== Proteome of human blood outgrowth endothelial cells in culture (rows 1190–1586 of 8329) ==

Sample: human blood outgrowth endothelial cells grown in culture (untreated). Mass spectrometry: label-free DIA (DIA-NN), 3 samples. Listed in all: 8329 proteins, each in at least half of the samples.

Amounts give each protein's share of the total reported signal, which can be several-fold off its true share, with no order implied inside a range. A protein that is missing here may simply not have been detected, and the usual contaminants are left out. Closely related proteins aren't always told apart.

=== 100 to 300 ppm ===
- 3-ketoacyl-CoA thiolase, mitochondrial (ACAA2)
- Aconitate hydratase, mitochondrial (ACO2)
- Glycogen debranching enzyme (AGL)
- Annexin A11 (ANXA11)
- Annexin A7 (ANXA7)
- Rho GTPase-activating protein 1 (ARHGAP1)
- Beta-2-microglobulin (B2M)
- Branched-chain-amino-acid aminotransferase, mitochondrial (BCAT2)
- Histone-arginine methyltransferase CARM1 (CARM1)
- Hematopoietic progenitor cell antigen CD34 (CD34)
- Charged multivesicular body protein 2a (CHMP2A)
- Collagen alpha-2(I) chain (COL1A2)
- Collagen alpha-1(V) chain (COL5A1)
- Casein kinase II subunit alpha (CSNK2A1)
- Protein CUSTOS (CUSTOS)
- DNA damage-binding protein 1 (DDB1)
- Probable ATP-dependent RNA helicase DDX23 (DDX23)
- Density-regulated protein (DENR)
- Dynamin-2 (DNM2)
- Endothelin-converting enzyme 1 (ECE1)
- Proteasome adapter and scaffold protein ECM29 (ECPAS)
- Etoposide-induced protein 2.4 homolog (EI24)
- Eukaryotic initiation factor 4A-III (EIF4A3)
- Protein enabled homolog (ENAH)
- Epoxide hydrolase 1 (EPHX1)
- Endoplasmic reticulum aminopeptidase 2 (ERAP2)
- Filamin A-interacting protein 1-like (FILIP1L)
- Fibronectin type III domain-containing protein 3B (FNDC3B)
- Trifunctional purine biosynthetic protein adenosine-3 (GART)
- Ganglioside GM2 activator (GM2A)
- Guanine nucleotide-binding protein G(q) subunit alpha (GNAQ)
- Guanine nucleotide-binding protein G(s) subunit alpha isoforms short (GNAS)
- GrpE protein homolog 1, mitochondrial (GRPEL1)
- Glycogen [starch] synthase, muscle (GYS1)
- Histone H1.0 (H1-0)
- Heme-binding protein 2 (HEBP2)
- Huntingtin-interacting protein 1-related protein (HIP1R)
- Heterogeneous nuclear ribonucleoprotein U-like protein 1 (HNRNPUL1)
- Heat shock protein 105 kDa (HSPH1)
- E3 ubiquitin-protein ligase HUWE1 (HUWE1)
- Gamma-interferon-inducible protein 16 (IFI16)
- Kinesin light chain 1 (KLC1)
- Importin subunit alpha-6 (KPNA5/KPNA6/KPNA1)
- Ragulator complex protein LAMTOR1 (LAMTOR1)
- Ragulator complex protein LAMTOR5 (LAMTOR5)
- LIM and senescent cell antigen-like-containing domain protein 3 (LIMS3/LIMS4)
- Microtubule-actin cross-linking factor 1, isoforms 1/2/3/4/5 (MACF1)
- Dolichyl-diphosphooligosaccharide--protein glycosyltransferase subunit MAGT1 (MAGT1)
- 3-mercaptopyruvate sulfurtransferase (MPST)
- SH2/SH3 adapter protein NCK1 (NCK1)
- NADH dehydrogenase [ubiquinone] 1 alpha subcomplex subunit 10, mitochondrial (NDUFA10)
- Nidogen-1 (NID1)
- Protein NipSnap homolog 2 (NIPSNAP2)
- Glycylpeptide N-tetradecanoyltransferase 1 (NMT1)
- Nuclear protein localization protein 4 homolog (NPLOC4)
- Protein kinase C and casein kinase substrate in neurons protein 2 (PACSIN2)
- Paralemmin-1 (PALM)
- PRKC apoptosis WT1 regulator protein (PAWR)
- Plexin-D1 (PLXND1)
- Protein arginine N-methyltransferase 5 (PRMT5)
- Pre-mRNA-processing-splicing factor 8 (PRPF8)
- Phosphoserine aminotransferase (PSAT1)
- Prostaglandin G/H synthase 1 (PTGS1)
- Receptor-type tyrosine-protein phosphatase beta (PTPRB)
- Pyrroline-5-carboxylate reductase 1, mitochondrial (PYCR1)
- KH domain-containing RNA-binding protein QKI (QKI)
- Ras-related protein Rab-5A (RAB5A)
- Ras-related protein Rab-6A (RAB6A)
- Ran GTPase-activating protein 1 (RANGAP1)
- RNA-binding protein 39 (RBM39)
- Sorting and assembly machinery component 50 homolog (SAMM50)
- Protein transport protein Sec24C (SEC24C)
- Protein transport protein Sec24D (SEC24D)
- Splicing factor 1 (SF1)
- SH3 domain-binding protein 4 (SH3BP4)
- Amino acid transporter heavy chain SLC3A2 (SLC3A2)
- Spermine synthase (SMS)
- U1 small nuclear ribonucleoprotein A (SNRPA)
- Sorting nexin-9 (SNX9)
- Serine/arginine-rich splicing factor 6 (SRSF6)
- Synemin (SYNM)
- TAR DNA-binding protein 43 (TARDBP)
- Transmembrane 9 superfamily member 4 (TM9SF4)
- Transmembrane emp24 domain-containing protein 5 (TMED5)
- Protein disulfide-isomerase TMX3 (TMX3)
- DNA topoisomerase 1 (TOP1)
- Thiosulfate sulfurtransferase (TST)
- Ubiquitin-conjugating enzyme E2 variant 2 (UBE2V2)
- UDP-glucose 6-dehydrogenase (UGDH)
- Regulator of nonsense transcripts 1 (UPF1)
- Cytochrome b-c1 complex subunit 2, mitochondrial (UQCRC2)
- Vesicle-associated membrane protein 3 (VAMP3)
- Methylosome protein WDR77 (WDR77)
- Wolframin (WFS1)
- Xaa-Pro aminopeptidase 1 (XPNPEP1)
- Exportin-1 (XPO1)

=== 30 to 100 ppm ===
- Mth938 domain-containing protein (AAMDC)
- ATP-binding cassette sub-family E member 1 (ABCE1)
- ATP-binding cassette sub-family F member 1 (ABCF1)
- Costars family protein ABRACL (ABRACL)
- 3-ketoacyl-CoA thiolase, peroxisomal (ACAA1)
- Medium-chain specific acyl-CoA dehydrogenase, mitochondrial (ACADM)
- Golgi resident protein GCP60 (ACBD3)
- Fatty acid CoA ligase Acsl3 (ACSL3)
- Actin, alpha skeletal muscle (ACTA1)
- Double-stranded RNA-specific adenosine deaminase (ADAR)
- Adenosine kinase (ADK)
- Agrin (AGRN)
- Axin interactor, dorsalization-associated protein (AIDA)
- 4-trimethylaminobutyraldehyde dehydrogenase (ALDH9A1)
- Dolichyl-phosphate beta-glucosyltransferase (ALG5)
- AMP deaminase 2 (AMPD2)
- Anoctamin-10 (ANO10)
- AP-1 complex subunit mu-1 (AP1M1)
- AP-3 complex subunit beta-1 (AP3B1)
- Acylamino-acid-releasing enzyme (APEH)
- Amyloid beta precursor like protein 2 (APLP2)
- Amyloid-beta precursor protein (APP)
- Rho GTPase-activating protein 17 (ARHGAP17)
- Rho guanine nucleotide exchange factor 1 (ARHGEF1)
- Aryl hydrocarbon receptor nuclear translocator (ARNT)
- cAMP-regulated phosphoprotein 19 (ARPP19)
- Beta-arrestin-1 (ARRB1)
- Activating signal cointegrator 1 complex subunit 3 (ASCC3)
- Asparagine synthetase [glutamine-hydrolyzing] (ASNS)
- ATPase family AAA domain-containing protein 3B (ATAD3B/ATAD3A)
- Sodium/potassium-transporting ATPase subunit beta-1 (ATP1B1)
- ATP synthase subunit epsilon-like protein, mitochondrial (ATP5F1EP2)
- ATP synthase F(0) complex subunit k, mitochondrial (ATP5MK)
- V-type proton ATPase subunit E 1 (ATP6V1E1)
- V-type proton ATPase subunit G 1 (ATP6V1G1)
- Ataxin-2-like protein (ATXN2L)
- Large proline-rich protein BAG6 (BAG6)
- Branched-chain-amino-acid aminotransferase, cytosolic (BCAT1)
- Transcription factor BTF3 (BTF3)
- Transcription factor BTF3 homolog 4 (BTF3L4)
- Mitotic checkpoint protein BUB3 (BUB3)
- Calcium-binding protein 39 (CAB39)
- Macrophage-capping protein (CAPG)
- Caspase-3 (CASP3)
- Caveolae-associated protein 3 (CAVIN3)
- Carbonyl reductase [NADPH] 1 (CBR1)
- Chromobox protein homolog 3 (CBX3)
- PAT complex subunit CCDC47 (CCDC47)
- Coiled-coil domain-containing protein 6 (CCDC6)
- Cyclin-dependent kinase inhibitor 2A (CDKN2A)
- Ceramide synthase 2 (CERS2)
- Charged multivesicular body protein 1a (CHMP1A)
- Charged multivesicular body protein 4b (CHMP4B)
- 2',3'-cyclic-nucleotide 3'-phosphodiesterase (CNP)
- Catechol O-methyltransferase (COMT)
- COP9 signalosome complex subunit 2 (COPS2)
- Cytochrome c oxidase copper chaperone (COX17)
- Cytochrome c oxidase subunit 7A2, mitochondrial (COX7A2)
- Oxygen-dependent coproporphyrinogen-III oxidase, mitochondrial (CPOX)
- Carnitine O-palmitoyltransferase 2, mitochondrial (CPT2)
- Cold shock domain-containing protein E1 (CSDE1)
- Casein kinase I isoform alpha (CSNK1A1)
- CTP synthase 1 (CTPS1)
- Cytochrome b5 (CYB5A)
- Cytochrome b5 type B (CYB5B)
- NADH-cytochrome b5 reductase 1 (CYB5R1)
- Cytoplasmic FMR1-interacting protein 1 (CYFIP1)
- CYFIP-related Rac1 interactor B (CYRIB)
- CXXC motif containing zinc binding protein (CZIB)
- Dephospho-CoA kinase domain-containing protein (DCAKD)
- Dynactin subunit 3 (DCTN3)
- N(G),N(G)-dimethylarginine dimethylaminohydrolase 1 (DDAH1)
- Nucleolar RNA helicase 2 (DDX21)
- ATP-dependent RNA helicase DDX42 (DDX42)
- Dehydrogenase/reductase SDR family member 7 (DHRS7)
- DnaJ homolog subfamily A member 2 (DNAJA2)
- DnaJ homolog subfamily C member 8 (DNAJC8)
- Aspartyl aminopeptidase (DNPEP)
- Dedicator of cytokinesis protein 9 (DOCK9)
- Thymidylate kinase (DTYMK)
- Cytoplasmic dynein 1 light intermediate chain 1 (DYNC1LI1)
- Delta(3,5)-Delta(2,4)-dienoyl-CoA isomerase, mitochondrial (ECH1)
- Eukaryotic translation elongation factor 1 epsilon-1 (EEF1E1)
- 116 kDa U5 small nuclear ribonucleoprotein component (EFTUD2)
- Eukaryotic translation initiation factor 3 subunit J (EIF3J)
- Eukaryotic translation initiation factor 5 (EIF5)
- Engulfment and cell motility protein 1 (ELMO1)
- Emerin (EMD)
- Ectonucleoside triphosphate diphosphohydrolase 1 (ENTPD1)
- Erlin-2 (ERLIN2)
- Protein FAM107B (FAM107B)
- Protein NOXP20 (FAM114A1)
- Protein FAM162A (FAM162A)
- Phenylalanine--tRNA ligase alpha subunit (FARSA)
- Fermitin family homolog 2 (FERMT2)
- Four and a half LIM domains protein 1 (FHL1)
- Four and a half LIM domains protein 3 (FHL3)
- Protein flightless-1 homolog (FLII)
- Flotillin-1 (FLOT1)
- Far upstream element-binding protein 3 (FUBP3)
- Tissue alpha-L-fucosidase (FUCA1)
- Ras GTPase-activating protein-binding protein 2 (G3BP2)
- UDP-glucose 4-epimerase (GALE)
- Polypeptide N-acetylgalactosaminyltransferase 1 (GALNT1)
- H/ACA ribonucleoprotein complex subunit 1 (GAR1)
- Glutaminase kidney isoform, mitochondrial (GLS)
- Glycolipid transfer protein (GLTP)
- Glia maturation factor beta (GMFB)
- GMP synthase [glutamine-hydrolyzing] (GMPS)
- Guanine nucleotide-binding protein-like 1 (GNL1)
- Glucosamine-6-phosphate deaminase 1 (GNPDA1)
- Vesicle transport protein GOT1B (GOLT1B)
- Golgi reassembly-stacking protein 2 (GORASP2)
- Aspartate aminotransferase, cytoplasmic (GOT1)
- Histone H1.2 (H1-2)
- Hyaluronan and proteoglycan link protein 3 (HAPLN3)
- Hyaluronan synthase 1 (HAS1)
- Heme-binding protein 1 (HEBP1)
- Hepatocyte growth factor-regulated tyrosine kinase substrate (HGS)
- HLA class I histocompatibility antigen, C alpha chain (HLA-C)
- Hypoxanthine-guanine phosphoribosyltransferase (HPRT1)
- Very-long-chain 3-oxoacyl-CoA reductase (HSD17B12)
- 17-beta-hydroxysteroid dehydrogenase type 2 (HSD17B2)
- Serine protease HTRA2, mitochondrial (HTRA2)
- Isoleucine--tRNA ligase, mitochondrial (IARS2)
- Insulin-degrading enzyme (IDE)
- Insulin-like growth factor 2 mRNA-binding protein 1 (IGF2BP1)
- Insulin-like growth factor 2 mRNA-binding protein 2 (IGF2BP2)
- Cation-independent mannose-6-phosphate receptor (IGF2R)
- Importin-4 (IPO4)
- IST1 homolog (IST1)
- Inositol-3-phosphate synthase 1 (ISYNA1)
- Integrin beta-4 (ITGB4)
- Jupiter microtubule associated homolog 2 (JPT2)
- Kinesin-like protein KIF2A (KIF2A)
- Importin subunit alpha-1 (KPNA2)
- Importin subunit alpha-3 (KPNA4)
- Kinectin (KTN1)
- La-related protein 1 (LARP1)
- Protein-lysine 6-oxidase (LOX)
- Leucine-rich repeat-containing protein 47 (LRRC47)
- U6 snRNA-associated Sm-like protein LSm6 (LSM6)
- U6 snRNA-associated Sm-like protein LSm7 (LSM7)
- Latent-transforming growth factor beta-binding protein 1 (LTBP1)
- Putative RNA-binding protein Luc7-like 2 (LUC7L2)
- Protein LZIC (LZIC)
- Protein mago nashi homolog (MAGOH/MAGOHB)
- Mitochondrial antiviral-signaling protein (MAVS)
- Midkine (MDK)
- NAD-dependent malic enzyme, mitochondrial (ME2)
- Large ribosomal subunit protein bL12m (MRPL12)
- Monofunctional C1-tetrahydrofolate synthase, mitochondrial (MTHFD1L)
- Myelin expression factor 2 (MYEF2)
- Unconventional myosin-Ib (MYO1B)
- Nucleus accumbens-associated protein 1 (NACC1)
- NEDD8-activating enzyme E1 regulatory subunit (NAE1)
- Nck-associated protein 1 (NCKAP1)
- BOS complex subunit NCLN (NCLN)
- Nicastrin (NCSTN)
- Protein NDRG4 (NDRG4)
- Cytochrome c oxidase subunit NDUFA4 (NDUFA4)
- NADH dehydrogenase [ubiquinone] 1 alpha subcomplex subunit 8 (NDUFA8)
- NADH dehydrogenase [ubiquinone] 1 alpha subcomplex subunit 9, mitochondrial (NDUFA9)
- NADH dehydrogenase [ubiquinone] 1 beta subcomplex subunit 11, mitochondrial (NDUFB11)
- NADH dehydrogenase [ubiquinone] 1 beta subcomplex subunit 8, mitochondrial (NDUFB8)
- NADH-ubiquinone oxidoreductase 75 kDa subunit, mitochondrial (NDUFS1)
- NADH dehydrogenase [ubiquinone] iron-sulfur protein 3, mitochondrial (NDUFS3)
- Cysteine desulfurase (NFS1)
- Nidogen-2 (NID2)
- BOS complex subunit NOMO1 (NOMO1/NOMO2)
- Nucleolar protein 56 (NOP56)
- NPC intracellular cholesterol transporter 1 (NPC1)
- GTPase NRas (NRAS/HRAS/KRAS)
- Neuropilin-1 (NRP1)
- NudC domain-containing protein 1 (NUDCD1)
- ADP-sugar pyrophosphatase (NUDT5)
- Nuclear pore complex protein Nup214 (NUP214)
- OCIA domain-containing protein 1 (OCIAD1)
- Serine/threonine-protein kinase PAK 3 (PAK3/PAK1/PAK2)
- Paladin (PALD1)
- Bifunctional 3'-phosphoadenosine 5'-phosphosulfate synthase 1 (PAPSS1)
- Poly [ADP-ribose] polymerase 1 (PARP1)
- Alpha-parvin (PARVA)
- Pre-B-cell leukemia transcription factor-interacting protein 1 (PBXIP1)
- Pterin-4-alpha-carbinolamine dehydratase (PCBD1)
- Protocadherin-1 (PCDH1)
- Programmed cell death protein 4 (PDCD4)
- Phosphoribosylformylglycinamidine synthase (PFAS)
- Prefoldin subunit 2 (PFDN2)
- Profilin-2 (PFN2)
- Phosphoglucomutase-1 (PGM1)
- Glycerol-3-phosphate phosphatase (PGP)
- Pirin (PIR)
- Phosphatidylinositol transfer protein alpha isoform (PITPNA)
- Presequence protease, mitochondrial (PITRM1)
- 1-phosphatidylinositol 4,5-bisphosphate phosphodiesterase gamma-1 (PLCG1)
- Pyridoxal phosphate homeostasis protein (PLPBP)
- Plastin-1 (PLS1)
- Pinin (PNN)
- Pyridoxine-5'-phosphate oxidase (PNPO)
- GDP-fucose protein O-fucosyltransferase 1 (POFUT1)
- GDP-fucose protein O-fucosyltransferase 2 (POFUT2)
- DNA-directed RNA polymerase II subunit RPB2 (POLR2B)
- NADPH--cytochrome P450 reductase (POR)
- POTE ankyrin domain family member I (POTEI/POTEJ/POTEKP)
- Protein phosphatase 1G (PPM1G)
- Protein phosphatase 1 regulatory subunit 12A (PPP1R12A)
- Protein phosphatase 1 regulatory subunit 7 (PPP1R7)
- Protein phosphatase 3 catalytic subunit alpha (PPP3CA)
- Palmitoyl-protein thioesterase 1 (PPT1)
- Proteasome activator complex subunit 2 (PSME2)
- Proteasome activator complex subunit 3 (PSME3)
- Proteasome activator complex subunit 4 (PSME4)
- Paraspeckle component 1 (PSPC1)
- Tyrosine-protein phosphatase non-receptor type 1 (PTPN1)
- Putative peptidyl-tRNA hydrolase PTRHD1 (PTRHD1)
- Paxillin (PXN)
- Dihydropteridine reductase (QDPR)
- Ras-related protein Rab-14 (RAB14)
- Ras-related protein Rab-1A (RAB1A)
- Putative Ras-related protein Rab-1C (RAB1C/RAB1B)
- Ras-related protein Rab-2A (RAB2A/RAB2B)
- Ras-related protein Rab-32 (RAB32)
- Ras-related protein Rab-3D (RAB3D)
- Ras-related protein Rab-5B (RAB5B)
- Geranylgeranyl transferase type-2 subunit alpha (RABGGTA)
- Rap1 GTPase-GDP dissociation stimulator 1 (RAP1GDS1)
- Retinol-binding protein 1 (RBP1)
- Rho-related GTP-binding protein RhoB (RHOB)
- Ribulose-phosphate 3-epimerase (RPE)
- Ribosomal protein eL42-like (RPL36AL)
- Reticulon-3 (RTN3)
- Protein transport protein Sec16A (SEC16A)
- SEC23-interacting protein (SEC23IP)
- Translocation protein SEC62 (SEC62)
- Septin-11 (SEPTIN11)
- Leukocyte elastase inhibitor (SERPINB1)
- Serpin B8 (SERPINB8)
- Splicing factor 3A subunit 2 (SF3A2)
- Splicing factor 3B subunit 3 (SF3B3)
- Small glutamine-rich tetratricopeptide repeat-containing protein alpha (SGTA)
- Endophilin-B1 (SH3GLB1)
- SH3 and PX domain-containing protein 2B (SH3PXD2B)
- Sialate O-acetylesterase (SIAE)
- Neutral amino acid transporter B(0) (SLC1A5)
- Choline transporter-like protein 2 (SLC44A2)
- Small acidic protein (SMAP)
- Structural maintenance of chromosomes protein 3 (SMC3)
- Alpha-synuclein (SNCA)
- Gamma-synuclein (SNCG)
- U2 small nuclear ribonucleoprotein A' (SNRPA1)
- U1 small nuclear ribonucleoprotein C (SNRPC)
- Signal peptidase complex subunit 2 (SPCS2)
- Protein spinster homolog 1 (SPNS1)
- Signal recognition particle 19 kDa protein (SRP19)
- Sushi repeat-containing protein SRPX (SRPX)
- Serrate RNA effector molecule homolog (SRRT)
- Serine/arginine-rich splicing factor 10 (SRSF10)
- Serine/arginine-rich splicing factor 2 (SRSF2)
- STARD3 N-terminal-like protein (STARD3NL)
- Signal transducer and activator of transcription 1-alpha/beta (STAT1)
- Signal transducer and activator of transcription 3 (STAT3)
- Stimulator of interferon genes protein (STING1)
- Protein SGT1 homolog (SUGT1)
- SUN domain-containing protein 2 (SUN2)
- Synaptopodin (SYNPO)
- V-type proton ATPase 116 kDa subunit a 3 (TCIRG1)
- Thyroid hormone receptor-associated protein 3 (THRAP3)
- Thrombospondin type-1 domain-containing protein 4 (THSD4)
- TIP41-like protein (TIPRL)
- Tight junction protein 1 (TJP1)
- Transmembrane emp24 domain-containing protein 2 (TMED2)
- Voltage-gated monoatomic cation channel TMEM109 (TMEM109)
- Protein kish-A (TMEM167A)
- Transmembrane protein 201 (TMEM201)
- Thioredoxin-related transmembrane protein 1 (TMX1)
- 182 kDa tankyrase-1-binding protein (TNKS1BP1)
- Mitochondrial import receptor subunit TOM40 homolog (TOMM40)
- Torsin-3A (TOR3A)
- Transformer-2 protein homolog beta (TRA2B)
- Trafficking protein particle complex subunit 3 (TRAPPC3)
- TSC22 domain family protein 3 (TSC22D3)
- Tetratricopeptide repeat protein 1 (TTC1)
- Tubulin gamma-1 chain (TUBG1)
- NEDD8-activating enzyme E1 catalytic subunit (UBA3)
- Ubiquitin-conjugating enzyme E2 E1 (UBE2E1/UBE2E3/UBE2E2)
- Ubiquitin-conjugating enzyme E2 Z (UBE2Z)
- Ubiquitin-like protein 5 (UBL5)
- Ubiquitin carboxyl-terminal hydrolase isozyme L3 (UCHL3)
- Cytochrome b-c1 complex subunit 1, mitochondrial (UQCRC1)
- Ubiquitin-related modifier 1 (URM1)
- Ubiquitin carboxyl-terminal hydrolase 25 (USP25)
- Vesicle-associated membrane protein 2 (VAMP2/VAMP3)
- Vacuolar ATPase assembly integral membrane protein VMA21 (VMA21)
- Vacuolar protein sorting-associated protein 41 homolog (VPS41)
- Actin-binding protein WASF2 (WASF2)
- 5'-3' exoribonuclease 1 (XRN1)
- CAAX prenyl protease 1 homolog (ZMPSTE24)
- BUB3-interacting and GLEBS motif-containing protein ZNF207 (ZNF207)
- Zinc finger Ran-binding domain-containing protein 2 (ZRANB2)
- Centromere/kinetochore protein zw10 homolog (ZW10)